# VIT_11s0016g02680, asparagine--tRNA ligase in Vitis vinifera [F6HGX0]

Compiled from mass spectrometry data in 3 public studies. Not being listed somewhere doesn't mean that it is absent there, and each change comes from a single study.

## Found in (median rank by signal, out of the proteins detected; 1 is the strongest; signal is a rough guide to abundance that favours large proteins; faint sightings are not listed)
* berry skin (Vitis vinifera with Vitis labrusca): rank 320 of 820 (1 study)
* berry skin: rank 370 of 1000 (1 study)
* berry skin (Vitis vinifera with Vitis berlandieri with Vitis riparia): rank 380 of 1000 (1 study)
* young leaf (Vitis vinifera with Grapevine red blotch virus): rank 640 of 2400 (1 study)
* young leaf: rank 670 of 2400 (1 study)
* leaf (Vitis vinifera with Grapevine red blotch virus): rank 850 of 3000 (1 study)
* leaf petiole (Vitis vinifera with Grapevine red blotch virus): rank 1100 of 4000 (1 study)
* leaf petiole: rank 1100 of 3900 (1 study)
* leaf: rank 1000 of 2900 (1 study)
* berry mesocarp: rank 710 of 1400 (1 study)

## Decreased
* berry mesocarp of Niagara Rosada grapevine; post-veraison vs pre-veraison: 2.3-fold (n=3)